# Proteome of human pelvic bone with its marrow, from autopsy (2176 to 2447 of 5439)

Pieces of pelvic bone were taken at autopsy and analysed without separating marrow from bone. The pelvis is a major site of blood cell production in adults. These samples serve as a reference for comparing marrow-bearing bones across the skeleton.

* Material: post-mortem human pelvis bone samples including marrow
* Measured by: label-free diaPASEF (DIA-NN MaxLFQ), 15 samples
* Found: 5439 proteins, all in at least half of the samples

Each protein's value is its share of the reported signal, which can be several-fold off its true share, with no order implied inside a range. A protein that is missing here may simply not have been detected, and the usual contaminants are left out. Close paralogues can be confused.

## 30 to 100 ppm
ABCA7 (Phospholipid-transporting ATPase ABCA7); ABHD16A (Phosphatidylserine lipase ABHD16A); ACOT9 (Acyl-coenzyme A thioesterase 9, mitochondrial); ACOX1 (Peroxisomal acyl-coenzyme A oxidase 1); ACTL6A (Actin-like protein 6A); ADCY6 (Adenylate cyclase type 6); AFM (Afamin); AGFG1 (Arf-GAP domain and FG repeat-containing protein 1); ALG5 (Dolichyl-phosphate beta-glucosyltransferase); ANAPC4 (Anaphase-promoting complex subunit 4); AP3B1 (AP-3 complex subunit beta-1); APOA2 (Apolipoprotein A-II); APOBR (Apolipoprotein B receptor); APOM (Apolipoprotein M); APPL1 (DCC-interacting protein 13-alpha); ARFGEF1 (Brefeldin A-inhibited guanine nucleotide-exchange protein 1); ARHGAP17 (Rho GTPase-activating protein 17); ARL6IP1 (ADP-ribosylation factor-like protein 6-interacting protein 1); ATAD3A (ATPase family AAA domain-containing protein 3A); ATG3 (Ubiquitin-like-conjugating enzyme ATG3).
ATL2 (Atlastin-2); ATP2B4 (Plasma membrane calcium-transporting ATPase 4); ATP6V0A1 (V-type proton ATPase 116 kDa subunit a 1); BAX (Apoptosis regulator BAX); BAZ1A (Bromodomain adjacent to zinc finger domain protein 1A); BCKDHA (2-oxoisovalerate dehydrogenase subunit alpha, mitochondrial); BCL2L11 (Bcl-2-like protein 11); BCLAF1 (Bcl-2-associated transcription factor 1); BDH1 (D-beta-hydroxybutyrate dehydrogenase, mitochondrial); BLOC1S5 (Biogenesis of lysosome-related organelles complex 1 subunit 5); BRIX1 (Ribosome biogenesis protein BRX1 homolog); BST2 (Bone marrow stromal antigen 2); BTF3L4 (Transcription factor BTF3 homolog 4); BUB1B (Mitotic checkpoint serine/threonine-protein kinase BUB1 beta); C16orf54 (Transmembrane protein C16orf54); C8orf58 (Uncharacterized protein C8orf58); CA4 (Carbonic anhydrase 4); CARS1 (Cysteine--tRNA ligase, cytoplasmic); CAV1 (Caveolin-1); CD5 (T-cell surface glycoprotein CD5).
CEACAM1 (Cell adhesion molecule CEACAM1); CFI (Complement factor I); CHCHD3 (MICOS complex subunit MIC19); CHMP3 (Charged multivesicular body protein 3); CIAO1 (Probable cytosolic iron-sulfur protein assembly protein CIAO1); CILP (Cartilage intermediate layer protein 1); CIT (Citron Rho-interacting kinase); CMAS (N-acylneuraminate cytidylyltransferase); CNRIP1 (CB1 cannabinoid receptor-interacting protein 1); CNTNAP1 (Contactin-associated protein 1); CNTRL (Centriolin); COMMD3 (COMM domain-containing protein 3); COMMD5 (COMM domain-containing protein 5); COPS5 (COP9 signalosome complex subunit 5); COQ9 (Ubiquinone biosynthesis protein COQ9, mitochondrial); COX7C (Cytochrome c oxidase subunit 7C, mitochondrial); CPPED1 (Serine/threonine-protein phosphatase CPPED1); CPSF2 (Cleavage and polyadenylation specificity factor subunit 2); CRLF3 (Cytokine receptor-like factor 3); CSNK1A1 (Casein kinase I isoform alpha).
CTBP1 (C-terminal-binding protein 1); CTR9 (RNA polymerase-associated protein CTR9 homolog); CUTA (Protein CutA); CYP2D7/CYP2D6 (Cytochrome P450 2D7); CYSTM1 (Cysteine-rich and transmembrane domain-containing protein 1); DCTN6 (Dynactin subunit 6); DCTPP1 (dCTP pyrophosphatase 1); DENR (Density-regulated protein); DHRS4 (Dehydrogenase/reductase SDR family member 4); DNAJA3 (DnaJ homolog subfamily A member 3, mitochondrial); DNPH1 (5-hydroxymethyl-dUMP N-hydrolase); DOCK5 (Dedicator of cytokinesis protein 5); DPP8 (Dipeptidyl peptidase 8); DPYSL3 (Dihydropyrimidinase-related protein 3); DR1 (Protein Dr1); DTNBP1 (Dysbindin); EEF1E1 (Eukaryotic translation elongation factor 1 epsilon-1); EIF1AY/EIF1AX (Eukaryotic translation initiation factor 1A, Y-chromosomal); EIF2B1 (Translation initiation factor eIF2B subunit alpha); EIF2S2 (Eukaryotic translation initiation factor 2 subunit 2).
EIF4H (Eukaryotic translation initiation factor 4H); ENY2 (Transcription and mRNA export factor ENY2); EPDR1 (Mammalian ependymin-related protein 1); EPS15 (Epidermal growth factor receptor substrate 15); ERAP2 (Endoplasmic reticulum aminopeptidase 2); ERLEC1 (Endoplasmic reticulum lectin 1); ETHE1 (Persulfide dioxygenase ETHE1, mitochondrial); EXOC4 (Exocyst complex component 4); EXOSC4 (Exosome complex component RRP41); FAF2 (FAS-associated factor 2); FAHD2A (Oxaloacetate tautomerase FAHD2A, mitochondrial); FAM3C (Protein FAM3C); FBLN1 (Fibulin-1); FCGR3B/FCGR3A (Low affinity immunoglobulin gamma Fc region receptor III-B); FERMT2 (Fermitin family homolog 2); FKBP8 (Peptidyl-prolyl cis-trans isomerase FKBP8); FN3KRP (Ketosamine-3-kinase); FXR1 (RNA-binding protein FXR1); GBP1 (Guanylate-binding protein 1); GLIPR2 (Golgi-associated plant pathogenesis-related protein 1).
GNA14/GNA11/GNAQ (Guanine nucleotide-binding protein subunit alpha-14); GNG2 (Guanine nucleotide-binding protein G(I)/G(S)/G(O) subunit gamma-2); GOLM1 (Golgi membrane protein 1); GPR89A/GPR89B (Golgi pH regulator A); GSDMD (Gasdermin-D); GSTT1 (Glutathione S-transferase theta-1); GYS2 (Glycogen [starch] synthase, liver); HCK (Tyrosine-protein kinase HCK); HDGFL2 (Hepatoma-derived growth factor-related protein 2); HEBP2 (Heme-binding protein 2); HIBADH (3-hydroxyisobutyrate dehydrogenase, mitochondrial); HK2 (Hexokinase-2); IFI35 (Interferon-induced 35 kDa protein); IGHV5-51 (Immunoglobulin heavy variable 5-51); IGKV3D-15 (Immunoglobulin kappa variable 3D-15); IK (Protein Red); IL16 (Pro-interleukin-16); INF2 (Inverted formin-2); IPO9 (Importin-9); IRF2BP2 (Interferon regulatory factor 2-binding protein 2).
IST1 (IST1 homolog); KBTBD11 (Kelch repeat and BTB domain-containing protein 11); KIF15 (Kinesin-like protein KIF15); KIF22 (Kinesin-like protein KIF22); KIN (DNA/RNA-binding protein KIN17); KLC4 (Kinesin light chain 4); LARP1 (La-related protein 1); LCMT1 (Leucine carboxyl methyltransferase 1); LIG1 (DNA ligase 1); LIN7C (Protein lin-7 homolog C); LRRC47 (Leucine-rich repeat-containing protein 47); LRRFIP1 (Leucine-rich repeat flightless-interacting protein 1); MAP2K7 (Dual specificity mitogen-activated protein kinase kinase 7); MAPK3 (Mitogen-activated protein kinase 3); MAPRE2 (Microtubule-associated protein RP/EB family member 2); MKLN1 (Muskelin); MMP3 (Stromelysin-1); MOB2 (MOB kinase activator 2); MRPL12 (Large ribosomal subunit protein bL12m); MRPL24 (Large ribosomal subunit protein uL24m).
MRPL43 (Large ribosomal subunit protein mL43); MRPL53 (Large ribosomal subunit protein mL53); MRPL57 (Large ribosomal subunit protein mL63); MRPS14 (Small ribosomal subunit protein uS14m); MRPS5 (Small ribosomal subunit protein uS5m); MRPS6 (Small ribosomal subunit protein bS6m); MTAP (S-methyl-5'-thioadenosine phosphorylase); MYBBP1A (Myb-binding protein 1A); MYD88 (Myeloid differentiation primary response protein MyD88); MYH3/MYH1/MYH7/… (Myosin-3); MYL2 (Myosin regulatory light chain 2, ventricular/cardiac muscle isoform); MYO1E (Unconventional myosin-Ie); NAA10 (N-alpha-acetyltransferase 10); NAXE (NAD(P)H-hydrate epimerase); NCAPG (Condensin complex subunit 3); NCAPH (Condensin complex subunit 2); NDUFA10 (NADH dehydrogenase [ubiquinone] 1 alpha subcomplex subunit 10, mitochondrial); NDUFA7 (NADH dehydrogenase [ubiquinone] 1 alpha subcomplex subunit 7); NDUFS7 (NADH dehydrogenase [ubiquinone] iron-sulfur protein 7, mitochondrial); NIBAN2 (Protein Niban 2).
NIT1 (Deaminated glutathione amidase); NLRC5 (Protein NLRC5); NME4 (Nucleoside diphosphate kinase, mitochondrial); NPL (N-acetylneuraminate lyase); NUCB1 (Nucleobindin-1); NUDCD1 (NudC domain-containing protein 1); NUDT3 (Diphosphoinositol polyphosphate phosphohydrolase 1); NUDT4 (Diphosphoinositol polyphosphate phosphohydrolase 2); NUP160 (Nuclear pore complex protein Nup160); NUP214 (Nuclear pore complex protein Nup214); OGFR (Opioid growth factor receptor); P4HA1 (Prolyl 4-hydroxylase subunit alpha-1); PACSIN2 (Protein kinase C and casein kinase substrate in neurons protein 2); PAK2 (Serine/threonine-protein kinase PAK 2); PBRM1 (Protein polybromo-1); PCYT1A (Choline-phosphate cytidylyltransferase A); PDS5B (Sister chromatid cohesion protein PDS5 homolog B); PEX11B (Peroxisomal membrane protein 11B); PGK2 (Phosphoglycerate kinase 2); PGLS (6-phosphogluconolactonase).
PLSCR1 (Phospholipid scramblase 1); POLR2D (DNA-directed RNA polymerase II subunit RPB4); PPAT (Amidophosphoribosyltransferase); PPID (Peptidyl-prolyl cis-trans isomerase D); PPIP5K2 (Inositol hexakisphosphate and diphosphoinositol-pentakisphosphate kinase 2); PPP1CB (Serine/threonine-protein phosphatase PP1-beta catalytic subunit); PPP6R3 (Serine/threonine-protein phosphatase 6 regulatory subunit 3); PPWD1 (Peptidylprolyl isomerase domain and WD repeat-containing protein 1); PRPF4 (U4/U6 small nuclear ribonucleoprotein Prp4); PTK2B (Protein-tyrosine kinase 2-beta); PTMA (Prothymosin alpha); PTPN1 (Tyrosine-protein phosphatase non-receptor type 1); PXN (Paxillin); RAB31 (Ras-related protein Rab-31); RAB8A (Ras-related protein Rab-8A); RAD17 (Cell cycle checkpoint protein RAD17); RAP2C (Ras-related protein Rap-2c); RBM12 (RNA-binding protein 12); RDH14 (Retinol dehydrogenase 14); RER1 (Protein RER1).
RFC3 (Replication factor C subunit 3); RFC4 (Replication factor C subunit 4); RHOT2 (Mitochondrial Rho GTPase 2); RIC8A (Chaperone Ric-8A); RNF130 (E3 ubiquitin-protein ligase RNF130); RNF20 (E3 ubiquitin-protein ligase BRE1A); RPL29 (Large ribosomal subunit protein eL29); RPS6KA3 (Ribosomal protein S6 kinase alpha-3); RRAS (Ras-related protein R-Ras); RUFY1 (RUN and FYVE domain-containing protein 1); SAA4 (Serum amyloid A-4 protein); SCAMP2 (Secretory carrier-associated membrane protein 2); SEC23IP (SEC23-interacting protein); SEC61B (Protein transport protein Sec61 subunit beta); SELENOF (Selenoprotein F); SERPINA4 (Kallistatin); SERPINA6 (Corticosteroid-binding globulin); SGTA (Small glutamine-rich tetratricopeptide repeat-containing protein alpha); SH3GLB1 (Endophilin-B1); SIGMAR1 (Sigma non-opioid intracellular receptor 1).
SIN3A (Paired amphipathic helix protein Sin3a); SIPA1 (Signal-induced proliferation-associated protein 1); SLC16A3 (Monocarboxylate transporter 4); SLC25A10 (Mitochondrial dicarboxylate carrier); SLC44A1 (Choline transporter-like protein 1); SLC7A1 (High affinity cationic amino acid transporter 1); SLFN5 (Schlafen family member 5); SNRPF (Small nuclear ribonucleoprotein F); SNX12 (Sorting nexin-12); SNX18 (Sorting nexin-18); SNX27 (Sorting nexin-27); SPI1 (Transcription factor PU.1); SRCAP (Helicase SRCAP); SRRM1 (Serine/arginine repetitive matrix protein 1); STRN (Striatin); STUB1 (E3 ubiquitin-protein ligase CHIP); STX8 (Syntaxin-8); SUGT1 (Protein SGT1 homolog); SUPT16H (FACT complex subunit SPT16); SYNE2 (Nesprin-2).
SYT4 (Synaptotagmin-4); TACC1 (Transforming acidic coiled-coil-containing protein 1); TAP1 (Antigen peptide transporter 1); TBXAS1 (Thromboxane-A synthase); TESC (Calcineurin B homologous protein 3); THEMIS2 (Protein THEMIS2); TIAL1 (Nucleolysin TIAR); TJP1 (Tight junction protein 1); TKFC (Triokinase/FMN cyclase); TLN2 (Talin-2); TOMM40 (Mitochondrial import receptor subunit TOM40 homolog); TRAM1 (Translocating chain-associated membrane protein 1); TRAPPC1 (Trafficking protein particle complex subunit 1); TRAPPC6B (Trafficking protein particle complex subunit 6B); TRMT112 (Multifunctional methyltransferase subunit TRM112-like protein); TUBB1 (Tubulin beta-1 chain); TXN2 (Thioredoxin, mitochondrial); UBA5 (Ubiquitin-like modifier-activating enzyme 5); UBLCP1 (Ubiquitin-like domain-containing CTD phosphatase 1); USO1 (General vesicular transport factor p115).
VBP1 (Prefoldin subunit 3); VPS16 (Vacuolar protein sorting-associated protein 16 homolog); VSIR (V-type immunoglobulin domain-containing suppressor of T-cell activation); WASHC5 (WASH complex subunit 5); WBP11 (WW domain-binding protein 11); WDR37 (WD repeat-containing protein 37); WDR77 (Methylosome protein WDR77); WDR82 (WD repeat-containing protein 82); WDR91 (WD repeat-containing protein 91); XAB2 (Pre-mRNA-splicing factor SYF1); ZFC3H1 (Zinc finger C3H1 domain-containing protein); ZFR (Zinc finger RNA-binding protein).